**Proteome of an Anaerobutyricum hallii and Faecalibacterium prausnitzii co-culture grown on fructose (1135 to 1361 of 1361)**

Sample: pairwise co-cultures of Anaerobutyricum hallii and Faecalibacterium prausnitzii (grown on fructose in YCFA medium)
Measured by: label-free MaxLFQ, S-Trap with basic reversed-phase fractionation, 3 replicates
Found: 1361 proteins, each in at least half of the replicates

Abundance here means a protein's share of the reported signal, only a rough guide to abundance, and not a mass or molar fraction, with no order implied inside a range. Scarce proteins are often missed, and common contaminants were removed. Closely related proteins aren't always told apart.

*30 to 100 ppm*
{"gene or accession": "WP_005928412.1", "protein": "type I pullulanase", "matched species": "Faecalibacterium prausnitzii"}
{"gene or accession": "WP_005928422.1", "protein": "prephenate dehydrogenase", "matched species": "Faecalibacterium prausnitzii"}
{"gene or accession": "WP_005928431.1", "protein": "3-dehydroquinate dehydratase", "matched species": "Faecalibacterium prausnitzii"}
{"gene or accession": "WP_005928948.1", "protein": "site-specific DNA-methyltransferase", "matched species": "Faecalibacterium prausnitzii"}
{"gene or accession": "WP_005929053.1", "protein": "YfcE family phosphodiesterase", "matched species": "Faecalibacterium prausnitzii"}
{"gene or accession": "WP_005929062.1", "protein": "D-alanyl-D-alanine carboxypeptidase", "matched species": "Faecalibacterium prausnitzii"}
{"gene or accession": "WP_005929161.1", "protein": "tRNA uridine-5-carboxymethylaminomethyl(34) synthesis GTPase MnmE", "matched species": "Faecalibacterium prausnitzii"}
{"gene or accession": "WP_005929187.1", "protein": "hypothetical protein", "matched species": "Faecalibacterium prausnitzii"}
{"gene or accession": "WP_005929221.1", "protein": "DUF4194 domain-containing protein", "matched species": "Faecalibacterium prausnitzii"}
{"gene or accession": "WP_005929228.1", "protein": "LysR family transcriptional regulator", "matched species": "Faecalibacterium prausnitzii"}
{"gene or accession": "WP_005929329.1", "protein": "glycosyltransferase family 2 protein", "matched species": "Faecalibacterium prausnitzii"}
{"gene or accession": "WP_005930084.1", "protein": "glycoside hydrolase family 2", "matched species": "Faecalibacterium prausnitzii"}
{"gene or accession": "WP_005930125.1", "protein": "hydroxyethylthiazole kinase", "matched species": "Faecalibacterium prausnitzii"}
{"gene or accession": "WP_005930520.1", "protein": "TIGR00730 family Rossman fold protein", "matched species": "Faecalibacterium prausnitzii"}
{"gene or accession": "WP_005930573.1", "protein": "deoxyguanosinetriphosphate triphosphohydrolase", "matched species": "Faecalibacterium prausnitzii"}
{"gene or accession": "WP_005930935.1", "protein": "excinuclease ABC subunit UvrB", "matched species": "Faecalibacterium prausnitzii"}
{"gene or accession": "WP_005931493.1", "protein": "hypothetical protein", "matched species": "Faecalibacterium prausnitzii"}
{"gene or accession": "WP_005931836.1", "protein": "hypothetical protein", "matched species": "Faecalibacterium prausnitzii"}
{"gene or accession": "WP_005931854.1", "protein": "replicative DNA helicase", "matched species": "Faecalibacterium prausnitzii"}
{"gene or accession": "WP_005932263.1", "protein": "NAD(P)H-hydrate dehydratase", "matched species": "Faecalibacterium prausnitzii"}
{"gene or accession": "WP_005932362.1", "protein": "peptidase", "matched species": "Faecalibacterium prausnitzii"}
{"gene or accession": "WP_005932966.1", "protein": "1,3-beta-galactosyl-N-acetylhexosamine phosphorylase", "matched species": "Faecalibacterium prausnitzii"}
{"gene or accession": "WP_005933115.1", "protein": "23S rRNA (pseudouridine(1915)-N(3))-methyltransferase RlmH", "matched species": "Faecalibacterium prausnitzii"}
{"gene or accession": "WP_005933423.1", "protein": "hypothetical protein", "matched species": "Faecalibacterium prausnitzii"}
{"gene or accession": "WP_005933430.1", "protein": "single-stranded-DNA-specific exonuclease RecJ", "matched species": "Faecalibacterium prausnitzii"}
{"gene or accession": "WP_005933507.1", "protein": "cation:proton antiporter", "matched species": "Faecalibacterium prausnitzii"}
{"gene or accession": "WP_005934317.1", "protein": "UDP-N-acetylmuramate dehydrogenase", "matched species": "Faecalibacterium prausnitzii"}
{"gene or accession": "WP_005934378.1", "protein": "hypothetical protein", "matched species": "Faecalibacterium prausnitzii"}
{"gene or accession": "WP_005934391.1", "protein": "endonuclease III", "matched species": "Faecalibacterium prausnitzii"}
{"gene or accession": "WP_005934515.1", "protein": "hypothetical protein", "matched species": "Faecalibacterium prausnitzii"}
{"gene or accession": "WP_005934566.1", "protein": "hypothetical protein", "matched species": "Faecalibacterium prausnitzii"}
{"gene or accession": "WP_005934592.1", "protein": "hypothetical protein", "matched species": "Faecalibacterium prausnitzii"}
{"gene or accession": "WP_005934672.1", "protein": "aminoacetone oxidase family FAD-binding enzyme", "matched species": "Faecalibacterium prausnitzii"}
{"gene or accession": "WP_005934745.1", "protein": "helix-turn-helix transcriptional regulator", "matched species": "Faecalibacterium prausnitzii"}
{"gene or accession": "WP_005934877.1", "protein": "LysR family transcriptional regulator", "matched species": "Faecalibacterium prausnitzii"}
{"gene or accession": "WP_005934930.1", "protein": "signal recognition particle protein", "matched species": "Faecalibacterium prausnitzii"}
{"gene or accession": "WP_005935139.1", "protein": "hypothetical protein", "matched species": "Faecalibacterium prausnitzii"}
{"gene or accession": "WP_005935240.1", "protein": "ABC transporter permease", "matched species": "Faecalibacterium prausnitzii"}
{"gene or accession": "WP_005935250.1", "protein": "tRNA (N6-threonylcarbamoyladenosine(37)-N6)-methyltransferase TrmO", "matched species": "Faecalibacterium prausnitzii"}
{"gene or accession": "WP_005935448.1", "protein": "hypothetical protein", "matched species": "Faecalibacterium prausnitzii"}
{"gene or accession": "WP_005935702.1", "protein": "alpha-galactosidase", "matched species": "Faecalibacterium prausnitzii"}
{"gene or accession": "WP_005935909.1", "protein": "hypothetical protein", "matched species": "Faecalibacterium prausnitzii"}
{"gene or accession": "WP_005936070.1", "protein": "SAM-dependent DNA methyltransferase", "matched species": "Faecalibacterium prausnitzii"}
{"gene or accession": "WP_005936124.1", "protein": "DEAD/DEAH box helicase", "matched species": "Faecalibacterium prausnitzii"}
{"gene or accession": "WP_005936290.1", "protein": "head protein", "matched species": "Faecalibacterium prausnitzii"}
{"gene or accession": "WP_005936353.1", "protein": "hypothetical protein", "matched species": "Faecalibacterium prausnitzii"}
{"gene or accession": "WP_005936434.1", "protein": "hypothetical protein", "matched species": "Faecalibacterium prausnitzii"}
{"gene or accession": "WP_005936589.1", "protein": "hypothetical protein", "matched species": "Faecalibacterium prausnitzii"}
{"gene or accession": "WP_021907411.1", "protein": "Mrp/NBP35 family ATP-binding protein", "matched species": "Anaerobutyricum hallii"}
{"gene or accession": "WP_035393220.1", "protein": "LysR family transcriptional regulator", "matched species": "Faecalibacterium prausnitzii"}
{"gene or accession": "WP_035393287.1", "protein": "exodeoxyribonuclease III", "matched species": "Faecalibacterium prausnitzii"}
{"gene or accession": "WP_035393323.1", "protein": "23S rRNA (uracil(1939)-C(5))-methyltransferase RlmD", "matched species": "Faecalibacterium prausnitzii"}
{"gene or accession": "WP_035393378.1", "protein": "response regulator transcription factor", "matched species": "Faecalibacterium prausnitzii"}
{"gene or accession": "WP_035393394.1", "protein": "aminoacyl-tRNA hydrolase", "matched species": "Faecalibacterium prausnitzii"}
{"gene or accession": "WP_035393706.1", "protein": "HAD family phosphatase", "matched species": "Faecalibacterium prausnitzii"}
{"gene or accession": "WP_035393721.1", "protein": "DNA cytosine methyltransferase", "matched species": "Faecalibacterium prausnitzii"}
{"gene or accession": "WP_035393799.1", "protein": "ATP-binding protein", "matched species": "Faecalibacterium prausnitzii"}
{"gene or accession": "WP_035393866.1", "protein": "ABC transporter ATP-binding protein", "matched species": "Faecalibacterium prausnitzii"}
{"gene or accession": "WP_035394030.1", "protein": "glycosyltransferase family 4 protein", "matched species": "Faecalibacterium prausnitzii"}
{"gene or accession": "WP_035394050.1", "protein": "oleate hydratase", "matched species": "Faecalibacterium prausnitzii"}
{"gene or accession": "WP_035394632.1", "protein": "sodium-dependent transporter", "matched species": "Faecalibacterium prausnitzii"}
{"gene or accession": "WP_082210765.1", "protein": "N4-gp56 family major capsid protein", "matched species": "Faecalibacterium prausnitzii"}
{"gene or accession": "WP_082210778.1", "protein": "GGDEF domain-containing protein", "matched species": "Faecalibacterium prausnitzii"}
{"gene or accession": "WP_096238869.1", "protein": "aminotransferase class V-fold PLP-dependent enzyme", "matched species": "Anaerobutyricum hallii"}
{"gene or accession": "WP_096239005.1", "protein": "Asp-tRNA(Asn)/Glu-tRNA(Gln) amidotransferase subunit GatA", "matched species": "Anaerobutyricum hallii"}
{"gene or accession": "WP_096239089.1", "protein": "ABC transporter ATP-binding protein", "matched species": "Anaerobutyricum hallii"}
{"gene or accession": "WP_096239118.1", "protein": "ABC transporter substrate-binding protein", "matched species": "Anaerobutyricum hallii"}
{"gene or accession": "WP_096239263.1", "protein": "hydrogenase expression/formation protein HypE", "matched species": "Anaerobutyricum hallii"}
{"gene or accession": "WP_096239284.1", "protein": "methionyl-tRNA formyltransferase", "matched species": "Anaerobutyricum hallii"}
{"gene or accession": "WP_096239400.1", "protein": "3-isopropylmalate dehydratase large subunit", "matched species": "Anaerobutyricum hallii"}
{"gene or accession": "WP_096239437.1", "protein": "redox-sensing transcriptional repressor Rex", "matched species": "Anaerobutyricum hallii"}
{"gene or accession": "WP_096239578.1", "protein": "phenylacetate--CoA ligase", "matched species": "Anaerobutyricum hallii"}
{"gene or accession": "WP_096240543.1", "protein": "amidohydrolase", "matched species": "Anaerobutyricum hallii"}
{"gene or accession": "WP_096240572.1", "protein": "ribonuclease J", "matched species": "Anaerobutyricum hallii"}
{"gene or accession": "WP_096241018.1", "protein": "molecular chaperone HtpG", "matched species": "Anaerobutyricum hallii"}
{"gene or accession": "WP_096241094.1", "protein": "hypothetical protein", "matched species": "Anaerobutyricum hallii"}
{"gene or accession": "WP_096241102.1", "protein": "FAD-dependent oxidoreductase", "matched species": "Anaerobutyricum hallii"}
{"gene or accession": "WP_096241167.1", "protein": "TrpB-like pyridoxal phosphate-dependent enzyme", "matched species": "Anaerobutyricum hallii"}
{"gene or accession": "WP_096241172.1", "protein": "galactoside ABC transporter permease", "matched species": "Anaerobutyricum hallii"}
{"gene or accession": "WP_096241390.1", "protein": "hypothetical protein", "matched species": "Anaerobutyricum hallii"}
{"gene or accession": "WP_097770875.1", "protein": "tRNA dihydrouridine synthase DusB", "matched species": "Faecalibacterium prausnitzii"}
{"gene or accession": "WP_099357177.1", "protein": "ABC transporter ATP-binding protein", "matched species": "Faecalibacterium prausnitzii"}
{"gene or accession": "WP_099357237.1", "protein": "chromosome segregation protein SMC", "matched species": "Faecalibacterium prausnitzii"}

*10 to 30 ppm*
{"id": "WP_005922661.1", "name": "hypothetical protein", "matched species": "Faecalibacterium prausnitzii"}
{"id": "WP_005922678.1", "name": "hypothetical protein", "matched species": "Faecalibacterium prausnitzii"}
{"id": "WP_005928416.1", "name": "AAA family ATPase", "matched species": "Faecalibacterium prausnitzii"}
{"id": "WP_005928419.1", "name": "WYL domain-containing protein", "matched species": "Faecalibacterium prausnitzii"}
{"id": "WP_005928437.1", "name": "chorismate synthase", "matched species": "Faecalibacterium prausnitzii"}
{"id": "WP_005928448.1", "name": "hypothetical protein", "matched species": "Faecalibacterium prausnitzii"}
{"id": "WP_005928472.1", "name": "MurR/RpiR family transcriptional regulator", "matched species": "Faecalibacterium prausnitzii"}
{"id": "WP_005928716.1", "name": "HAD family phosphatase", "matched species": "Faecalibacterium prausnitzii"}
{"id": "WP_005928757.1", "name": "MarR family transcriptional regulator", "matched species": "Faecalibacterium prausnitzii"}
{"id": "WP_005928852.1", "name": "SDR family oxidoreductase", "matched species": "Faecalibacterium prausnitzii"}
{"id": "WP_005929212.1", "name": "leucine-rich repeat domain-containing protein", "matched species": "Faecalibacterium prausnitzii"}
{"id": "WP_005929220.1", "name": "hypothetical protein", "matched species": "Faecalibacterium prausnitzii"}
{"id": "WP_005929305.1", "name": "1-acyl-sn-glycerol-3-phosphate acyltransferase", "matched species": "Faecalibacterium prausnitzii"}
{"id": "WP_005929321.1", "name": "ABC transporter permease subunit", "matched species": "Faecalibacterium prausnitzii"}
{"id": "WP_005929352.1", "name": "biosynthetic-type acetolactate synthase large subunit", "matched species": "Faecalibacterium prausnitzii"}
{"id": "WP_005929354.1", "name": "ATP-binding protein", "matched species": "Faecalibacterium prausnitzii"}
{"id": "WP_005929355.1", "name": "threonine ammonia-lyase", "matched species": "Faecalibacterium prausnitzii"}
{"id": "WP_005929359.1", "name": "[cytidine(C)-cytidine(C)-adenosine (A)]-adding enzyme", "matched species": "Faecalibacterium prausnitzii"}
{"id": "WP_005929368.1", "name": "recombinase family protein", "matched species": "Faecalibacterium prausnitzii"}
{"id": "WP_005929521.1", "name": "DEAD/DEAH box helicase family protein", "matched species": "Faecalibacterium prausnitzii"}
{"id": "WP_005929539.1", "name": "SAM-dependent DNA methyltransferase", "matched species": "Faecalibacterium prausnitzii"}
{"id": "WP_005929740.1", "name": "M23 family metallopeptidase", "matched species": "Faecalibacterium prausnitzii"}
{"id": "WP_005929794.1", "name": "helix-turn-helix transcriptional regulator", "matched species": "Faecalibacterium prausnitzii"}
{"id": "WP_005929838.1", "name": "protease Lon-related BREX system protein BrxL", "matched species": "Faecalibacterium prausnitzii"}
{"id": "WP_005930014.1", "name": "hypothetical protein", "matched species": "Faecalibacterium prausnitzii"}
{"id": "WP_005930092.1", "name": "J domain-containing protein", "matched species": "Faecalibacterium prausnitzii"}
{"id": "WP_005930296.1", "name": "glycogen synthase", "matched species": "Faecalibacterium prausnitzii"}
{"id": "WP_005930570.1", "name": "DNA primase", "matched species": "Faecalibacterium prausnitzii"}
{"id": "WP_005930833.1", "name": "type 1 glutamine amidotransferase-like domain-containing protein", "matched species": "Faecalibacterium prausnitzii"}
{"id": "WP_005930953.1", "name": "DNA recombination protein RmuC", "matched species": "Faecalibacterium prausnitzii"}
{"id": "WP_005931146.1", "name": "citrate synthase", "matched species": "Faecalibacterium prausnitzii"}
{"id": "WP_005931448.1", "name": "PAC domain protein", "matched species": "Faecalibacterium prausnitzii"}
{"id": "WP_005931639.1", "name": "carboxylesterase/lipase family protein", "matched species": "Faecalibacterium prausnitzii"}
{"id": "WP_005931678.1", "name": "LacI family transcriptional regulator", "matched species": "Faecalibacterium prausnitzii"}
{"id": "WP_005931734.1", "name": "4Fe-4S binding protein", "matched species": "Faecalibacterium prausnitzii"}
{"id": "WP_005931758.1", "name": "type III pantothenate kinase", "matched species": "Faecalibacterium prausnitzii"}
{"id": "WP_005931791.1", "name": "amino acid ABC transporter ATP-binding protein", "matched species": "Faecalibacterium prausnitzii"}
{"id": "WP_005931941.1", "name": "ABC transporter ATP-binding protein", "matched species": "Faecalibacterium prausnitzii"}
{"id": "WP_005932402.1", "name": "ATP-binding protein", "matched species": "Faecalibacterium prausnitzii"}
{"id": "WP_005932660.1", "name": "SMC-Scp complex subunit ScpB", "matched species": "Faecalibacterium prausnitzii"}
{"id": "WP_005932684.1", "name": "DUF370 domain-containing protein", "matched species": "Faecalibacterium prausnitzii"}
{"id": "WP_005932735.1", "name": "AI-2E family transporter", "matched species": "Faecalibacterium prausnitzii"}
{"id": "WP_005932827.1", "name": "tRNA 2-thiocytidine(32) synthetase TtcA", "matched species": "Faecalibacterium prausnitzii"}
{"id": "WP_005932953.1", "name": "glycerol-3-phosphate 1-O-acyltransferase PlsY", "matched species": "Faecalibacterium prausnitzii"}
{"id": "WP_005933024.1", "name": "amidohydrolase family protein", "matched species": "Faecalibacterium prausnitzii"}
{"id": "WP_005933185.1", "name": "gamma-glutamyl-gamma-aminobutyrate hydrolase family protein", "matched species": "Faecalibacterium prausnitzii"}
{"id": "WP_005933375.1", "name": "hypothetical protein", "matched species": "Faecalibacterium prausnitzii"}
{"id": "WP_005933713.1", "name": "ABC transporter ATP-binding protein", "matched species": "Faecalibacterium prausnitzii"}
{"id": "WP_005933828.1", "name": "phosphatase", "matched species": "Faecalibacterium prausnitzii"}
{"id": "WP_005934047.1", "name": "redox-active protein", "matched species": "Faecalibacterium prausnitzii"}
{"id": "WP_005934063.1", "name": "NAD(P)H-hydrate epimerase", "matched species": "Faecalibacterium prausnitzii"}
{"id": "WP_005934068.1", "name": "glycoside hydrolase family 2", "matched species": "Faecalibacterium prausnitzii"}
{"id": "WP_005934357.1", "name": "DUF2344 domain-containing protein", "matched species": "Faecalibacterium prausnitzii"}
{"id": "WP_005934363.1", "name": "HAD hydrolase family protein", "matched species": "Faecalibacterium prausnitzii"}
{"id": "WP_005934388.1", "name": "replication-associated recombination protein A", "matched species": "Faecalibacterium prausnitzii"}
{"id": "WP_005934504.1", "name": "DUF1858 domain-containing protein", "matched species": "Faecalibacterium prausnitzii"}
{"id": "WP_005934531.1", "name": "hypothetical protein", "matched species": "Faecalibacterium prausnitzii"}
{"id": "WP_005934849.1", "name": "anaerobic ribonucleoside-triphosphate reductase activating protein", "matched species": "Faecalibacterium prausnitzii"}
{"id": "WP_005934860.1", "name": "hypothetical protein", "matched species": "Faecalibacterium prausnitzii"}
{"id": "WP_005934861.1", "name": "tRNA pseudouridine(38-40) synthase TruA", "matched species": "Faecalibacterium prausnitzii"}
{"id": "WP_005934933.1", "name": "pyridoxal-phosphate dependent enzyme", "matched species": "Faecalibacterium prausnitzii"}
{"id": "WP_005935125.1", "name": "hypothetical protein", "matched species": "Faecalibacterium prausnitzii"}
{"id": "WP_005935321.1", "name": "MMPL family transporter", "matched species": "Faecalibacterium prausnitzii"}
{"id": "WP_005935355.1", "name": "carbohydrate ABC transporter permease", "matched species": "Faecalibacterium prausnitzii"}
{"id": "WP_005935624.1", "name": "SMC family ATPase", "matched species": "Faecalibacterium prausnitzii"}
{"id": "WP_005935716.1", "name": "sensor histidine kinase KdpD", "matched species": "Faecalibacterium prausnitzii"}
{"id": "WP_005935873.1", "name": "hypothetical protein", "matched species": "Faecalibacterium prausnitzii"}
{"id": "WP_005936167.1", "name": "OadG family protein", "matched species": "Faecalibacterium prausnitzii"}
{"id": "WP_005936437.1", "name": "leucine-rich repeat protein", "matched species": "Faecalibacterium prausnitzii"}
{"id": "WP_005936487.1", "name": "glycosyltransferase", "matched species": "Faecalibacterium prausnitzii"}
{"id": "WP_005936586.1", "name": "hypothetical protein", "matched species": "Faecalibacterium prausnitzii"}
{"id": "WP_005936626.1", "name": "PTS sugar transporter subunit IIB", "matched species": "Faecalibacterium prausnitzii"}
{"id": "WP_008396523.1", "name": "cardiolipin synthase", "matched species": "Faecalibacterium prausnitzii"}
{"id": "WP_015565765.1", "name": "ABC transporter ATP-binding protein", "matched species": "Faecalibacterium prausnitzii"}
{"id": "WP_021906144.1", "name": "protein jag", "matched species": "Anaerobutyricum hallii"}
{"id": "WP_021906887.1", "name": "16S rRNA (adenine(1518)-N(6)/adenine(1519)-N(6))-dimethyltransferase RsmA", "matched species": "Anaerobutyricum hallii"}
{"id": "WP_021906974.1", "name": "sulfate adenylyltransferase subunit CysD", "matched species": "Anaerobutyricum hallii"}
{"id": "WP_021906994.1", "name": "XTP/dITP diphosphatase", "matched species": "Anaerobutyricum hallii"}
{"id": "WP_035393171.1", "name": "chorismate mutase", "matched species": "Faecalibacterium prausnitzii"}
{"id": "WP_035393213.1", "name": "hypothetical protein", "matched species": "Faecalibacterium prausnitzii"}
{"id": "WP_035393582.1", "name": "ABC transporter ATP-binding protein/permease", "matched species": "Faecalibacterium prausnitzii"}
{"id": "WP_035393607.1", "name": "hypothetical protein", "matched species": "Faecalibacterium prausnitzii"}
{"id": "WP_035393673.1", "name": "glycosyltransferase family 2 protein", "matched species": "Faecalibacterium prausnitzii"}
{"id": "WP_035393704.1", "name": "GntR family transcriptional regulator", "matched species": "Faecalibacterium prausnitzii"}
{"id": "WP_035393710.1", "name": "tRNA (adenosine(37)-N6)-threonylcarbamoyltransferase complex ATPase subunit type 1 TsaE", "matched species": "Faecalibacterium prausnitzii"}
{"id": "WP_035393724.1", "name": "DNA translocase FtsK", "matched species": "Faecalibacterium prausnitzii"}
{"id": "WP_035393752.1", "name": "ketopantoate reductase family protein", "matched species": "Faecalibacterium prausnitzii"}
{"id": "WP_035393769.1", "name": "MoxR family ATPase", "matched species": "Faecalibacterium prausnitzii"}
{"id": "WP_035394168.1", "name": "tRNA pseudouridine(55) synthase TruB", "matched species": "Faecalibacterium prausnitzii"}
{"id": "WP_035394383.1", "name": "protein BmrU", "matched species": "Faecalibacterium prausnitzii"}
{"id": "WP_035394644.1", "name": "SDR family oxidoreductase", "matched species": "Faecalibacterium prausnitzii"}
{"id": "WP_035394656.1", "name": "ATP-dependent DNA helicase", "matched species": "Faecalibacterium prausnitzii"}
{"id": "WP_035394880.1", "name": "P1 family peptidase", "matched species": "Faecalibacterium prausnitzii"}
{"id": "WP_035394986.1", "name": "DEAD/DEAH box helicase", "matched species": "Faecalibacterium prausnitzii"}
{"id": "WP_050762769.1", "name": "MATE family efflux transporter", "matched species": "Faecalibacterium prausnitzii"}
{"id": "WP_055297959.1", "name": "PH domain-containing protein", "matched species": "Anaerobutyricum hallii"}
{"id": "WP_082210792.1", "name": "DNA repair protein RadA", "matched species": "Faecalibacterium prausnitzii"}
{"id": "WP_096238845.1", "name": "fumarate hydratase", "matched species": "Anaerobutyricum hallii"}
{"id": "WP_096238984.1", "name": "precorrin-2 C(20)-methyltransferase", "matched species": "Anaerobutyricum hallii"}
{"id": "WP_096239077.1", "name": "pantoate--beta-alanine ligase", "matched species": "Anaerobutyricum hallii"}
{"id": "WP_096239078.1", "name": "bifunctional phosphopantothenoylcysteine decarboxylase/phosphopantothenate--cysteine ligase CoaBC", "matched species": "Anaerobutyricum hallii"}
{"id": "WP_096239100.1", "name": "glycogen synthase GlgA", "matched species": "Anaerobutyricum hallii"}
{"id": "WP_096239280.1", "name": "guanylate kinase", "matched species": "Anaerobutyricum hallii"}
{"id": "WP_096239281.1", "name": "DNA-directed RNA polymerase subunit omega", "matched species": "Anaerobutyricum hallii"}
{"id": "WP_096239356.1", "name": "NAD(P)/FAD-dependent oxidoreductase", "matched species": "Anaerobutyricum hallii"}
{"id": "WP_096239404.1", "name": "patatin family protein", "matched species": "Anaerobutyricum hallii"}
{"id": "WP_096239423.1", "name": "signal recognition particle protein", "matched species": "Anaerobutyricum hallii"}
{"id": "WP_096239454.1", "name": "NADH-quinone oxidoreductase subunit NuoF", "matched species": "Anaerobutyricum hallii"}
{"id": "WP_096239570.1", "name": "thioether cross-link-forming SCIFF peptide maturase", "matched species": "Anaerobutyricum hallii"}
{"id": "WP_096239721.1", "name": "alanine:cation symporter family protein", "matched species": "Anaerobutyricum hallii"}
{"id": "WP_096239875.1", "name": "dihydropteroate synthase", "matched species": "Anaerobutyricum hallii"}
{"id": "WP_096240241.1", "name": "bifunctional methylenetetrahydrofolate dehydrogenase/methenyltetrahydrofolate cyclohydrolase FolD", "matched species": "Anaerobutyricum hallii"}
{"id": "WP_096240330.1", "name": "2-isopropylmalate synthase", "matched species": "Anaerobutyricum hallii"}
{"id": "WP_096240390.1", "name": "chorismate synthase", "matched species": "Anaerobutyricum hallii"}
{"id": "WP_096240481.1", "name": "biosynthetic-type acetolactate synthase large subunit", "matched species": "Anaerobutyricum hallii"}
{"id": "WP_096240564.1", "name": "U32 family peptidase", "matched species": "Anaerobutyricum hallii"}
{"id": "WP_096240867.1", "name": "ATP-dependent Clp protease ATP-binding subunit ClpX", "matched species": "Anaerobutyricum hallii"}
{"id": "WP_096240874.1", "name": "RNA-binding transcriptional accessory protein", "matched species": "Anaerobutyricum hallii"}
{"id": "WP_096241140.1", "name": "F0F1 ATP synthase subunit alpha", "matched species": "Anaerobutyricum hallii"}
{"id": "WP_096241159.1", "name": "uracil phosphoribosyltransferase", "matched species": "Anaerobutyricum hallii"}
{"id": "WP_096241193.1", "name": "homoserine dehydrogenase", "matched species": "Anaerobutyricum hallii"}
{"id": "WP_096241217.1", "name": "cysteine desulfurase NifS", "matched species": "Anaerobutyricum hallii"}
{"id": "WP_096241277.1", "name": "asparagine--tRNA ligase", "matched species": "Anaerobutyricum hallii"}
{"id": "WP_096241289.1", "name": "DEAD/DEAH box helicase", "matched species": "Anaerobutyricum hallii"}
{"id": "WP_096241314.1", "name": "Ig-like domain-containing protein", "matched species": "Anaerobutyricum hallii"}
{"id": "WP_096241378.1", "name": "UDP-N-acetylmuramate--L-alanine ligase", "matched species": "Anaerobutyricum hallii"}
{"id": "WP_096241391.1", "name": "ATP synthase F1 subunit epsilon", "matched species": "Anaerobutyricum hallii"}
{"id": "WP_097771954.1", "name": "RNase adapter RapZ", "matched species": "Faecalibacterium prausnitzii"}
{"id": "WP_097771955.1", "name": "2-dehydropantoate 2-reductase", "matched species": "Faecalibacterium prausnitzii"}
{"id": "WP_097772283.1", "name": "tRNA and rRNA cytosine-C5-methylase", "matched species": "Faecalibacterium prausnitzii"}
{"id": "WP_097773713.1", "name": "methylase", "matched species": "Faecalibacterium prausnitzii"}
{"id": "WP_099357172.1", "name": "hypothetical protein", "matched species": "Faecalibacterium prausnitzii"}
{"id": "WP_099357187.1", "name": "uracil-xanthine permease", "matched species": "Faecalibacterium prausnitzii"}
{"id": "WP_099357191.1", "name": "xanthine dehydrogenase", "matched species": "Faecalibacterium prausnitzii"}
{"id": "WP_099357223.1", "name": "5-bromo-4-chloroindolyl phosphate hydrolysis protein", "matched species": "Faecalibacterium prausnitzii"}
{"id": "WP_099357225.1", "name": "hypothetical protein", "matched species": "Faecalibacterium prausnitzii"}
{"id": "WP_099357251.1", "name": "FtsQ-type POTRA domain-containing protein", "matched species": "Faecalibacterium prausnitzii"}
{"id": "WP_099357306.1", "name": "excinuclease ABC subunit UvrA", "matched species": "Faecalibacterium prausnitzii"}
{"id": "WP_099357310.1", "name": "ABC transporter ATP-binding protein", "matched species": "Faecalibacterium prausnitzii"}
{"id": "WP_099357352.1", "name": "glycosyltransferase", "matched species": "Faecalibacterium prausnitzii"}
{"id": "WP_147585131.1", "name": "TIGR02646 family protein", "matched species": "Faecalibacterium prausnitzii"}
{"id": "WP_147585144.1", "name": "pyruvate kinase", "matched species": "Faecalibacterium prausnitzii"}

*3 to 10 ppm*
{"gene or accession": "WP_005931887.1", "description": "ATP-binding cassette domain-containing protein"}
{"gene or accession": "WP_005934728.1", "description": "chloride channel protein"}